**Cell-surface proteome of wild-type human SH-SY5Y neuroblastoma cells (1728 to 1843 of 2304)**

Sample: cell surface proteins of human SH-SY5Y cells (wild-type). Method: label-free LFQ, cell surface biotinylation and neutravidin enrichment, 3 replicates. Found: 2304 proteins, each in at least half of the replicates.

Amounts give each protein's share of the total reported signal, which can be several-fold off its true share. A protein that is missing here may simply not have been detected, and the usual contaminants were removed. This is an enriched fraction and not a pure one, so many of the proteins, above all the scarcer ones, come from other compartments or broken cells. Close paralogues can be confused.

MRPL14 – Large ribosomal subunit protein uL14m [Q6P1L8] [52 ppm]
EEF1E1 – Eukaryotic translation elongation factor 1 epsilon-1 [O43324] [52 ppm]
WDR82 – WD repeat-containing protein 82 [Q6UXN9] [52 ppm]
MTFP1 – Mitochondrial fission process protein 1 [Q9UDX5] [52 ppm]
SMC2 – Structural maintenance of chromosomes protein 2 [O95347] [52 ppm]
ERMP1 – Endoplasmic reticulum metallopeptidase 1 [Q7Z2K6] [52 ppm]
ALG1 – Chitobiosyldiphosphodolichol beta-mannosyltransferase [Q9BT22] [52 ppm]
SPTLC2 – Serine palmitoyltransferase 2 [O15270] [52 ppm]
ADCY9 – Adenylate cyclase type 9 [O60503] [52 ppm]
OSBPL8 – Oxysterol-binding protein-related protein 8 [Q9BZF1] [52 ppm]
CLN3 – Battenin [Q13286] [52 ppm]
CBS – Cystathionine beta-synthase [P35520] [52 ppm]
DDX41 – Probable ATP-dependent RNA helicase DDX41 [Q9UJV9] [52 ppm, found in 2 of 3]
MAN2A1 – Alpha-mannosidase 2 [Q16706] [51 ppm]
SLC12A4 – Solute carrier family 12 member 4 [Q9UP95] [51 ppm]
MPC2 – Mitochondrial pyruvate carrier 2 [O95563] [51 ppm]
SMARCD1 – SWI/SNF-related matrix-associated actin-dependent regulator of chromatin subfamily D member 1 [Q96GM5] [51 ppm]
PSMA3 – Proteasome subunit alpha type-3 [P25788] [51 ppm]
DCTN2 – Dynactin subunit 2 [Q13561] [51 ppm]
PDLIM5 – PDZ and LIM domain protein 5 [Q96HC4] [51 ppm]
TXN2 – Thioredoxin, mitochondrial [Q99757] [51 ppm, found in 2 of 3]
MYDGF – Myeloid-derived growth factor [Q969H8] [51 ppm, found in 2 of 3]
MAB21L2/MAB21L1 – Protein mab-21-like 2 [Q9Y586] [51 ppm]
SLC6A15 – Sodium-dependent neutral amino acid transporter B(0)AT2 [Q9H2J7] [51 ppm, found in 2 of 3]
NDUFAF7 – Protein arginine methyltransferase NDUFAF7, mitochondrial [Q7L592] [50 ppm]
RPS10/RPS10P5 – Small ribosomal subunit protein eS10 [P46783] [50 ppm]
PLTP – Phospholipid transfer protein [P55058] [50 ppm, found in 2 of 3]
NKAP – NF-kappa-B-activating protein [Q8N5F7] [50 ppm, found in 2 of 3]
SYNPO2 – Synaptopodin-2 [Q9UMS6] [50 ppm]
CPOX – Oxygen-dependent coproporphyrinogen-III oxidase, mitochondrial [P36551] [50 ppm]
EIF5B – Eukaryotic translation initiation factor 5B [O60841] [50 ppm]
TMEM126A – Transmembrane protein 126A [Q9H061] [50 ppm]
CAPZA1 – F-actin-capping protein subunit alpha-1 [P52907] [50 ppm]
NENF – Neudesin [Q9UMX5] [50 ppm]
PSMD11 – 26S proteasome non-ATPase regulatory subunit 11 [O00231] [50 ppm]
SMPDL3B – Acid sphingomyelinase-like phosphodiesterase 3b [Q92485] [50 ppm]
SAMM50 – Sorting and assembly machinery component 50 homolog [Q9Y512] [49 ppm, found in 2 of 3]
MRPL41 – Large ribosomal subunit protein mL41 [Q8IXM3] [49 ppm]
TMEM161A – Transmembrane protein 161A [Q9NX61] [49 ppm, found in 2 of 3]
AP1M1 – AP-1 complex subunit mu-1 [Q9BXS5] [49 ppm]
ADD3 – Gamma-adducin [Q9UEY8] [49 ppm]
PLCB4 – 1-phosphatidylinositol 4,5-bisphosphate phosphodiesterase beta-4 [Q15147] [49 ppm]
LMBRD2 – G-protein coupled receptor-associated protein LMBRD2 [Q68DH5] [49 ppm, found in 2 of 3]
CCAR1 – Cell division cycle and apoptosis regulator protein 1 [Q8IX12] [49 ppm, found in 2 of 3]
GPRC5B – G-protein coupled receptor family C group 5 member B [Q9NZH0] [49 ppm, found in 2 of 3]
CAAP1 – Caspase activity and apoptosis inhibitor 1 [Q9H8G2] [49 ppm]
FOXRED1 – FAD-dependent oxidoreductase domain-containing protein 1 [Q96CU9] [49 ppm]
G3BP1 – Ras GTPase-activating protein-binding protein 1 [Q13283] [49 ppm]
SIN3A – Paired amphipathic helix protein Sin3a [Q96ST3] [49 ppm]
FAM234B – Protein FAM234B [A2RU67] [49 ppm]
FAM120A – Constitutive coactivator of PPAR-gamma-like protein 1 [Q9NZB2] [49 ppm]
SEC23B – Protein transport protein Sec23B [Q15437] [49 ppm]
ACP3 – Prostatic acid phosphatase [P15309] [49 ppm]
NAT14 – Probable N-acetyltransferase 14 [Q8WUY8] [49 ppm]
ACBD3 – Golgi resident protein GCP60 [Q9H3P7] [49 ppm]
ZC3H18 – Zinc finger CCCH domain-containing protein 18 [Q86VM9] [49 ppm]
PYGB – Glycogen phosphorylase, brain form [P11216] [49 ppm]
ACTR2 – Actin-related protein 2 [P61160] [48 ppm]
NDUFS5 – NADH dehydrogenase [ubiquinone] iron-sulfur protein 5 [O43920] [48 ppm, found in 2 of 3]
KPNA6 – Importin subunit alpha-7 [O60684] [48 ppm]
TNFRSF10B – Tumor necrosis factor receptor superfamily member 10B [O14763] [48 ppm]
YME1L1 – ATP-dependent zinc metalloprotease YME1L1 [Q96TA2] [48 ppm]
PCDHB3 – Protocadherin beta-3 [Q9Y5E6] [48 ppm]
OXSR1 – Serine/threonine-protein kinase OSR1 [O95747] [48 ppm]
SLC35E1 – Solute carrier family 35 member E1 [Q96K37] [48 ppm]
SLC19A2 – Thiamine transporter 1 [O60779] [48 ppm, found in 2 of 3]
ADCY7 – Adenylate cyclase type 7 [P51828] [48 ppm]
BRD9 – Bromodomain-containing protein 9 [Q9H8M2] [48 ppm]
TARS1 – Threonine--tRNA ligase 1, cytoplasmic [P26639] [47 ppm]
API5 – Apoptosis inhibitor 5 [Q9BZZ5] [47 ppm, found in 2 of 3]
COQ3 – Ubiquinone biosynthesis O-methyltransferase, mitochondrial [Q9NZJ6] [47 ppm]
SCAF4 – SR-related and CTD-associated factor 4 [O95104] [47 ppm]
POLG2 – DNA polymerase subunit gamma-2 [Q9UHN1] [47 ppm, found in 2 of 3]
NGFR – Tumor necrosis factor receptor superfamily member 16 [P08138] [47 ppm, found in 2 of 3]
PPP2R2A – Serine/threonine-protein phosphatase 2A 55 kDa regulatory subunit B alpha isoform [P63151] [47 ppm]
PSMD13 – 26S proteasome non-ATPase regulatory subunit 13 [Q9UNM6] [47 ppm]
PROM1 – Prominin-1 [O43490] [47 ppm]
SNIP1 – Smad nuclear-interacting protein 1 [Q8TAD8] [47 ppm]
ELOC – Elongin-C [Q15369] [47 ppm, found in 2 of 3]
AP2A2 – AP-2 complex subunit alpha-2 [O94973] [47 ppm]
HDAC1 – Histone deacetylase 1 [Q13547] [47 ppm]
EMC2 – ER membrane protein complex subunit 2 [Q15006] [47 ppm]
GATAD2B – Transcriptional repressor p66-beta [Q8WXI9] [47 ppm]
WDR3 – WD repeat-containing protein 3 [Q9UNX4] [46 ppm]
ZRANB2 – Zinc finger Ran-binding domain-containing protein 2 [O95218] [46 ppm, found in 2 of 3]
RFC2 – Replication factor C subunit 2 [P35250] [46 ppm]
EIF3M – Eukaryotic translation initiation factor 3 subunit M [Q7L2H7] [46 ppm]
ALDH9A1 – 4-trimethylaminobutyraldehyde dehydrogenase [P49189] [46 ppm]
FHL1 – Four and a half LIM domains protein 1 [Q13642] [46 ppm, found in 2 of 3]
MFAP1 – Microfibrillar-associated protein 1 [P55081] [46 ppm, found in 2 of 3]
DNM1L – Dynamin-1-like protein [O00429] [46 ppm]
MSH2 – DNA mismatch repair protein Msh2 [P43246] [46 ppm]
NEFL – Neurofilament light polypeptide [P07196] [46 ppm]
SORD – Sorbitol dehydrogenase [Q00796] [46 ppm]
LUC7L – Putative RNA-binding protein Luc7-like 1 [Q9NQ29] [46 ppm]
LARP7 – La-related protein 7 [Q4G0J3] [46 ppm, found in 2 of 3]
CCDC134 – Coiled-coil domain-containing protein 134 [Q9H6E4] [46 ppm]
ADGRA2 – Adhesion G protein-coupled receptor A2 [Q96PE1] [46 ppm]
BCAT2 – Branched-chain-amino-acid aminotransferase, mitochondrial [O15382] [46 ppm]
HMGXB4 – HMG domain-containing protein 4 [Q9UGU5] [45 ppm, found in 2 of 3]
UBA2 – SUMO-activating enzyme subunit 2 [Q9UBT2] [45 ppm]
HNRNPH2 – Heterogeneous nuclear ribonucleoprotein H2 [P55795] [45 ppm]
PPIH – Peptidyl-prolyl cis-trans isomerase H [O43447] [45 ppm]
CDON – Cell adhesion molecule-related/down-regulated by oncogenes [Q4KMG0] [45 ppm]
RNH1 – Ribonuclease inhibitor [P13489] [45 ppm]
TMX2 – Thioredoxin-related transmembrane protein 2 [Q9Y320] [45 ppm]
GPATCH4 – G patch domain-containing protein 4 [Q5T3I0] [45 ppm, found in 2 of 3]
RSBN1L – Lysine-specific demethylase RSBN1L [Q6PCB5] [45 ppm, found in 2 of 3]
ACHE – Acetylcholinesterase [P22303] [45 ppm, found in 2 of 3]
COLGALT2 – Procollagen galactosyltransferase 2 [Q8IYK4] [45 ppm]
ARHGEF2 – Rho guanine nucleotide exchange factor 2 [Q92974] [45 ppm]
YARS1 – Tyrosine--tRNA ligase, cytoplasmic [P54577] [45 ppm]
ABHD10 – Palmitoyl-protein thioesterase ABHD10, mitochondrial [Q9NUJ1] [44 ppm]
MTX2 – Metaxin-2 [O75431] [44 ppm]
TOP2A – DNA topoisomerase 2-alpha [P11388] [44 ppm]
MTHFD1L – Monofunctional C1-tetrahydrofolate synthase, mitochondrial [Q6UB35] [44 ppm]